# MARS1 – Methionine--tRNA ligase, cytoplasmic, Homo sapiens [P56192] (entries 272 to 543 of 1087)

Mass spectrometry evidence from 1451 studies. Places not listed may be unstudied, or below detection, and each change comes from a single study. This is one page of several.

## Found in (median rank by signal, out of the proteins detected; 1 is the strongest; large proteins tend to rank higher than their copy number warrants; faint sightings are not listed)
SKOV3-IP1 cells [#630 of 6300 (1 study)]
valve interstitial cells [#690 of 7600 (1 study)]
HFFF-TERT fibroblasts (Homo sapiens with Vaccinia virus) [#660 of 6900 (2 studies, 640 to 680)]
2102Ep cells [#450 of 3200 (1 study)]
dermal lymphatic endothelial cells [#540 of 4600 (1 study)]
SKM-1 cells [#610 of 6000 (1 study)]
NCH82 cells [#400 of 2600 (1 study)]
ChiPS4 cells [#500 of 3900 (1 study)]
HPNE cells [#560 of 4900 (1 study)]
SW620 cells [#570 of 5000 (6 studies, 320 to 820)]
JSQ-3 cells [#460 of 3300 (1 study)]
HCC1937 cells [#510 of 4100 (1 study)]
EA.hy926 cells [#720 of 7900 (2 studies, 710 to 720)]
HFFF-TERT fibroblasts [#670 of 6900 (2 studies, 660 to 680)]
paraganglioma [#480 of 3500 (1 study)]
glioma stem cells [#680 of 7000 (3 studies, 220 to 1300)]
DAOY cells [#630 of 5900 (2 studies, 410 to 850)]
MOLM-13 cells [#570 of 4800 (4 studies, 210 to 1400)]
cancer cell lines [#680 of 6900 (2 studies, 430 to 930)]
HFE cells [#340 of 1700 (1 study)]
WM-266-4 cells [#410 of 2500 (1 study)]
U251 cells [#610 of 5400 (3 studies, 540 to 930)]
HFFF2 cells [#680 of 6700 (1 study)]
tumor pericytes [#620 of 5600 (1 study)]
urothelial cells (Homo sapiens with BK polyomavirus) [#720 of 7500 (1 study)]
HEK293A cells [#550 of 4400 (1 study)]
KG-1a cells [#640 of 6000 (1 study)]
HMy2.C1R cells [#730 of 7700 (1 study)]
HBEC3-KT cells [#570 of 4600 (1 study)]
neuroblastoma cells [#440 of 2700 (2 studies, 260 to 620)]
CCRF-CEM cells [#510 of 3600 (1 study)]
intestinal organoid monolayers (Homo sapiens with microbial community) [#670 of 6300 (1 study)]
SK-N-SH cells (Homo sapiens with Severe acute respiratory syndrome coronavirus 2) [#580 of 4600 (1 study)]
pericytes (Homo sapiens with Human immunodeficiency virus 1 with Severe acute respiratory syndrome coronavirus 2) [#680 of 6500 (1 study)]
peripheral blood mononuclear cells [#660 of 5900 (5 studies, 290 to 1800)]
KG-1 cells [#660 of 6000 (1 study)]
MIA PaCa-2 cells [#610 of 5100 (13 studies, middle half 580 to 810)]
SCaBER cells [#630 of 5400 (1 study)]
NCI-H838 cells [#480 of 3100 (1 study)]
BPH1 cells [#340 of 1600 (1 study)]
melanoma [#730 of 7300 (3 studies, 390 to 1800)]
MelJuSo cells [#610 of 5000 (2 studies, 560 to 660)]
endothelial cells [#440 of 2700 (2 studies, 210 to 680)]
hepatic stellate cells [#690 of 6400 (1 study)]
naive pluripotent stem cells [#560 of 4300 (1 study)]
PeTa cells [#520 of 3700 (1 study)]
HSC-6 cells [#490 of 3200 (1 study)]
exocrine pancreas [#660 of 5800 (2 studies, 640 to 680)]
LOUCY cells [#520 of 3600 (1 study)]
ovarian tumor [#740 of 7300 (3 studies, 720 to 1200)]
induced neurons [#660 of 5900 (5 studies, 640 to 690)]
colorectal cancer organoids [#690 of 6200 (3 studies, 420 to 700)]
MV4-11 cells [#690 of 6300 (6 studies, 390 to 1300)]
KARPAS-45 cells [#510 of 3400 (1 study)]
Caco-2 cells [#590 of 4500 (7 studies, 390 to 1000)]
aortic smooth muscle cells [#630 of 5300 (1 study)]
HCT116 cells [#620 of 5100 (34 studies, middle half 420 to 750)]
OCI-AML3 cells [#580 of 4300 (3 studies, 570 to 1400)]
granulosa cells [#550 of 4000 (4 studies, 420 to 760)]
Calu-3 cells [#760 of 7400 (2 studies, 740 to 780)]
pancreatic cancer cell lines [#520 of 3500 (1 study)]
bronchoalveolar lavage fluid [#600 of 4600 (1 study)]
kidney tubulointerstitium [#740 of 6800 (1 study)]
PNT1A cells [#650 of 5300 (1 study)]
SiHa cells (Homo sapiens with Human papillomavirus type 16) [#560 of 3900 (1 study)]
iPSC-derived astrocytes (Homo sapiens with JC polyomavirus) [#780 of 7600 (1 study)]
pericytes (Homo sapiens with Severe acute respiratory syndrome coronavirus 2) [#730 of 6500 (1 study)]
A431 cells [#710 of 6200 (4 studies, 530 to 900)]
lung tumor [#620 of 4700 (5 studies, 510 to 2100)]
skeletal muscle myotubes [#530 of 3400 (2 studies, 190 to 870)]
prostate cancer cells [#610 of 4500 (4 studies, 500 to 910)]
BT40 cells [#620 of 4600 (1 study)]
SNU-387 cells [#720 of 6300 (2 studies, 340 to 1100)]
ECRF24 cells [#520 of 3300 (1 study)]
jejunal enteroids [#750 of 6700 (1 study)]
NUGC cells [#430 of 2200 (1 study)]
retina [#590 of 4100 (2 studies, 530 to 640)]
tumor [#720 of 6200 (1 study)]
intervertebral disc [#340 of 1400 (1 study)]
U2OS cells [#640 of 4800 (20 studies, middle half 400 to 890)]
SW480 cells [#740 of 6500 (9 studies, middle half 460 to 1000)]
dental pulp stem cells [#610 of 4400 (1 study)]
liver metastasis [#780 of 7000 (1 study)]
A549 cells (Homo sapiens with Influenza A virus) [#780 of 7100 (4 studies, 320 to 1100)]
SK-HEP-1 cells [#560 of 3600 (1 study)]
AsPC-1 cells [#590 of 4000 (3 studies, 430 to 820)]
activated CD4+ T cells [#550 of 3400 (1 study)]
H292 cells [#380 of 1700 (1 study)]
A549 cells (Homo sapiens with Human adenovirus C serotype 5) [#700 of 5600 (1 study)]
LS1034 cells [#830 of 7900 (1 study)]
T24 cells [#620 of 4400 (4 studies, 300 to 1400)]
pancreatic cancer cells [#750 of 6300 (3 studies, 510 to 980)]
OMM2.3 cells [#540 of 3300 (1 study)]
KM12 cells [#700 of 5500 (2 studies, 550 to 850)]
KMS-34 cells [#650 of 4700 (1 study)]
SUIT-2.028 cells [#400 of 1700 (1 study)]
pancreatic neuroendocrine neoplasm [#790 of 7000 (1 study)]
midbrain organoids [#630 of 4400 (2 studies, 530 to 730)]
HPB-ALL cells [#540 of 3200 (1 study)]
SeAx cells [#560 of 3500 (1 study)]
BT-474 cells [#730 of 5800 (4 studies, 680 to 740)]
mesenchymal stem cells [#670 of 4800 (4 studies, 510 to 940)]
pancreatic β-like cell spheroids [#470 of 2400 (1 study)]
MDA-MB-415 cells [#610 of 4000 (1 study)]
LN-229 cells [#430 of 2000 (2 studies, 370 to 490)]
AGS cells [#700 of 5300 (3 studies, 280 to 870)]
keratinocytes [#620 of 4100 (6 studies, 200 to 1100)]
MFM223 and MDA-MB-231 cells [#810 of 6900 (1 study)]
A549-ACE2 cells (Homo sapiens with Severe acute respiratory syndrome-related coronavirus) [#740 of 5700 (1 study)]
ALL-SIL cells [#560 of 3300 (1 study)]
Purkinje cells [#570 of 3400 (1 study)]
SK-N-BE(2)-C cells [#670 of 4700 (1 study)]
fibroblasts [#740 of 5700 (6 studies, 480 to 1200)]
RPTEC/TERT1 cells [#570 of 3300 (2 studies, 470 to 670)]
OVSAHO cells [#690 of 5000 (1 study)]
OV81.2 cells [#840 of 7200 (1 study)]
HT-29 cells [#830 of 7100 (6 studies, 500 to 950)]
C3A cells [#580 of 3400 (1 study)]
adrenal medulla [#490 of 2400 (1 study)]
MDA-MB-231 cells [#640 of 4100 (40 studies, middle half 480 to 800)]
ovarian carcinoma [#660 of 4400 (1 study)]
pancreas [#600 of 3600 (6 studies, 460 to 1000)]
A549 cells (Homo sapiens with Severe acute respiratory syndrome coronavirus 2) [#640 of 4100 (4 studies, 400 to 1100)]
RPE1 cells [#550 of 3000 (5 studies, 430 to 910)]
BJ-5ta cells [#800 of 6400 (1 study)]
iPSC-derived astrocytes [#830 of 6800 (4 studies, 700 to 2500)]
22Rv1 cells [#720 of 5100 (9 studies, middle half 550 to 900)]
H460 cells [#700 of 4800 (2 studies, 590 to 810)]
Caki-2 cells [#460 of 2100 (2 studies, 450 to 470)]
Caki-1 cells [#540 of 2800 (2 studies, 470 to 600)]
bone marrow mesenchymal progenitor cells [#600 of 3500 (1 study)]
luminal progenitor cells [#780 of 5800 (1 study)]
HK-2 cells (Homo sapiens with Severe acute respiratory syndrome coronavirus 2) [#670 of 4300 (1 study)]
foreskin fibroblasts [#730 of 5100 (2 studies, 640 to 820)]
intestinal epithelial cell monolayers [#760 of 5500 (1 study)]
MCF7 cells [#660 of 4200 (37 studies, middle half 520 to 820)]
THP-1 cells (Homo sapiens with Semliki Forest virus) [#720 of 4900 (1 study)]
HFFF-TERT fibroblasts (Homo sapiens with human cytomegalovirus) [#780 of 5800 (1 study)]
BLM cells [#910 of 7700 (1 study)]
dentate gyrus [#720 of 4900 (1 study)]
JHOC-5 cells [#860 of 6900 (2 studies, 710 to 1000)]
induced regulatory T cells [#610 of 3500 (1 study)]
umbilical vein endothelial cells [#670 of 4100 (6 studies, 460 to 870)]
trophectoderm-like cells [#970 of 8600 (1 study)]
RD cells [#920 of 7700 (2 studies, 800 to 1000)]
KGN cells [#670 of 4100 (3 studies, 670 to 840)]
trophoblast stem cells [#760 of 5200 (2 studies, 450 to 1100)]
NCI-H292 cells [#470 of 2000 (1 study)]
iPSC-derived cardiomyocytes [#720 of 4600 (8 studies, middle half 640 to 830)]
PL45 cells [#530 of 2500 (1 study)]
ARPE-19 cells [#860 of 6600 (2 studies, 660 to 1000)]
H226 cells [#590 of 3100 (1 study)]
cerebral organoids [#780 of 5400 (9 studies, middle half 510 to 990)]
SW48 cells [#620 of 3400 (1 study)]
MCF10A cells [#630 of 3400 (11 studies, middle half 510 to 850)]
SCC61 cells [#620 of 3300 (1 study)]
memory T cells [#800 of 5500 (1 study)]
HPAF-II cells [#560 of 2700 (3 studies, 500 to 660)]
cancer-associated fibroblasts [#880 of 6700 (2 studies, 530 to 1200)]
ACHN cells [#630 of 3400 (1 study)]
BT-549 cells [#830 of 5900 (4 studies, 770 to 1100)]
acute myeloid leukemia cells [#710 of 4300 (1 study)]
HMC3 cells [#980 of 8100 (2 studies, 470 to 1500)]
naive T cells [#800 of 5400 (1 study)]
NCI-H1975 cells [#810 of 5500 (2 studies, 540 to 1100)]
pluripotent stem cell-derived neurons [#700 of 4100 (1 study)]
astrocytes (Homo sapiens with Severe acute respiratory syndrome coronavirus 2) [#820 of 5600 (1 study)]
MUTZ-3 cells [#710 of 4200 (1 study)]
HEK293T cells (Homo sapiens with Human immunodeficiency virus 2) [#310 of 810 (1 study)]
ABC-1 cells [#640 of 3300 (1 study)]
trophectoderm stem cells [#610 of 3000 (1 study)]
KM12SM cells [#910 of 6700 (1 study)]
proximal tubular epithelial cells [#890 of 6400 (1 study)]
lung adenocarcinoma cells [#940 of 7100 (2 studies, 520 to 1400)]
NIH:OVCAR-3 cells [#780 of 4900 (1 study)]
sperm [#570 of 2600 (9 studies, middle half 500 to 720)]
colon organoids [#650 of 3300 (3 studies, 370 to 980)]
AC16 cells [#910 of 6500 (2 studies, 820 to 1000)]
EGI-1 cells [#860 of 5800 (1 study)]
LX-2 cells [#970 of 7300 (2 studies, 820 to 1100)]
synovial membrane [#950 of 7000 (1 study)]
craniopharyngioma [#690 of 3600 (1 study)]
limbal epithelial stem cells [#740 of 4100 (1 study)]
air-liquid interface bronchial epithelial cultures (Homo sapiens with Rhinovirus C) [#510 of 1900 (1 study)]
glioblastoma cells [#850 of 5400 (4 studies, 490 to 1000)]
transplanted colon organoids [#790 of 4700 (1 study)]
bone marrow stromal stem cells [#700 of 3700 (1 study)]
H1792 cells [#620 of 2900 (1 study)]
MKN45 cells [#570 of 2400 (1 study)]
bronchial epithelial cells (Homo sapiens with Severe acute respiratory syndrome-related coronavirus) [#860 of 5400 (1 study)]
articular chondrocytes [#990 of 7200 (1 study)]
LS174T cells [#800 of 4700 (2 studies, 730 to 870)]
bronchial epithelial cells (Homo sapiens with Severe acute respiratory syndrome coronavirus 2) [#860 of 5400 (1 study)]
neural stem cell spheroids [#600 of 2600 (1 study)]
OE33 cells [#790 of 4600 (2 studies, 610 to 970)]
CD8+ CAR-T cells [#940 of 6400 (1 study)]
astrocytes [#740 of 4000 (3 studies, 690 to 760)]
HEK293T cells (Homo sapiens with Human immunodeficiency virus 1) [#350 of 890 (1 study)]
SK-OV-3 cells [#780 of 4400 (4 studies, 470 to 1100)]
RCC4 cells [#940 of 6300 (1 study)]
medulloblastoma [#1000 of 7700 (2 studies, 720 to 1300)]
iPSC-derived retinal pigment epithelium [#1000 of 7600 (1 study)]
HGEK-16 gingival keratinocytes (Homo sapiens with Aggregatibacter aphrophilus) [#680 of 3300 (1 study)]
IGROV1 cells [#850 of 5200 (1 study)]
SK-N-SH cells (Homo sapiens with Japanese encephalitis virus) [#670 of 3200 (1 study)]
mature monocyte-derived dendritic cells (Homo sapiens with human herpesvirus 2) [#740 of 3800 (1 study)]
WI-38 cells [#600 of 2500 (1 study)]
IMR-32 cells [#670 of 3200 (1 study)]
HPDE cells [#610 of 2500 (1 study)]
C-33 A cells [#450 of 1400 (1 study)]
CD4+ T cells [#870 of 5200 (4 studies, 410 to 1200)]
HPAC cells [#590 of 2400 (3 studies, 340 to 650)]
Burkitt lymphoma tumor [#840 of 4900 (1 study)]
Capan-2 cells [#600 of 2400 (3 studies, 550 to 620)]
CD4+CCR6+ T cells [#860 of 5000 (1 study)]
C1R cells [#580 of 2200 (1 study)]
HSB-2 cells [#700 of 3300 (1 study)]
low-grade serous ovarian carcinoma cell lines [#900 of 5500 (1 study)]
pancreatic duct-like organoids [#800 of 4200 (1 study)]
astrocytes (Homo sapiens with Human immunodeficiency virus 1 with Severe acute respiratory syndrome coronavirus 2) [#920 of 5600 (1 study)]
WPMY-1 cells [#680 of 3100 (1 study)]
glioblastoma stem cells [#670 of 2900 (2 studies, 450 to 890)]
CaOV3 cells [#880 of 5000 (1 study)]
myoblasts [#640 of 2700 (2 studies, 530 to 760)]
adrenal gland [#990 of 6300 (3 studies, 910 to 1000)]
coronary artery endothelial cells [#780 of 3900 (4 studies, 390 to 2500)]
CFPAC-1 cells [#580 of 2200 (2 studies, 580 to 590)]
kidney organoids [#780 of 3800 (2 studies, 770 to 780)]
SK-N-SH cells (Homo sapiens with West Nile virus) [#710 of 3200 (1 study)]
differentiated neurons [#710 of 3200 (1 study)]
SU-DIPGXIII cells [#640 of 2600 (1 study)]
cartilage chondrocytes [#700 of 3100 (1 study)]
A-498 cells [#920 of 5300 (2 studies, 840 to 1000)]
mature monocyte-derived dendritic cells (Homo sapiens with human herpesvirus 1) [#770 of 3800 (1 study)]
OE19 cells [#720 of 3200 (1 study)]
skin fibroblasts [#800 of 4100 (9 studies, middle half 650 to 1300)]
MD55A3 cells [#1100 of 7700 (1 study)]
T cells [#770 of 3700 (7 studies, 280 to 1100)]
bone marrow mesenchymal stromal cells [#880 of 4800 (2 studies, 510 to 1300)]
fibroblasts (Homo sapiens with Human betaherpesvirus 5) [#1000 of 6900 (1 study)]
imBMEP-A cells [#750 of 3500 (1 study)]
cardiac organoids [#920 of 5200 (2 studies, 580 to 1300)]
myoblasts (Homo sapiens with Zika virus) [#730 of 3300 (1 study)]
SK-BR-3 cells [#950 of 5600 (3 studies, 480 to 1200)]
choroid plexus organoids [#1000 of 6300 (1 study)]
neural progenitor cells [#970 of 5700 (5 studies, 890 to 1300)]
451Lu cells [#810 of 4000 (1 study)]
SUP-T1 cells [#670 of 2700 (2 studies, 510 to 820)]
iPSC-derived midbrain dopaminergic neurons [#1100 of 6800 (2 studies, 280 to 1800)]
nasal mucosa [#820 of 4000 (1 study)]
monocytes (Homo sapiens with Zika virus) [#700 of 2800 (1 study)]
iPSC-derived midbrain progenitor cells [#1100 of 6700 (1 study)]
podocytes [#680 of 2700 (2 studies, 620 to 750)]
liver spheroids [#800 of 3600 (2 studies, 750 to 860)]
HaCaT cells [#760 of 3200 (8 studies, middle half 550 to 900)]
SUIT-2 cells [#640 of 2300 (2 studies, 620 to 650)]
HGEK-16 gingival keratinocytes (Homo sapiens with Aggregatibacter actinomycetemcomitans) [#770 of 3300 (1 study)]
A431/CCKBR cells [#800 of 3500 (1 study)]
OKF6/TERT1 cells [#870 of 4100 (1 study)]
diffuse intrinsic pontine glioma cells [#690 of 2600 (1 study)]
LN-18 cells [#640 of 2300 (1 study)]
HFF-1 cells [#930 of 4700 (4 studies, 520 to 1000)]
AML blasts [#1000 of 5800 (2 studies, 900 to 1200)]
exocrine pancreas parenchyma [#680 of 2500 (1 study)]
VCaP cells [#1100 of 6300 (2 studies, 950 to 1200)]
prefrontal cortex [#980 of 5000 (2 studies, 980 to 990)]
colon goblet cells [#1100 of 6800 (1 study)]
SK-N-SH cells [#800 of 3300 (1 study)]
HGEK-16 gingival keratinocytes (Homo sapiens with Aggregatibacter aphrophilus with Aggregatibacter actinomycetemcomitans) [#810 of 3300 (1 study)]
monocyte-derived mature dendritic cells (Homo sapiens with Human alphaherpesvirus 1) [#880 of 3900 (1 study)]
bronchial epithelial cells [#850 of 3700 (3 studies, 660 to 890)]
low-density neutrophils [#800 of 3200 (1 study)]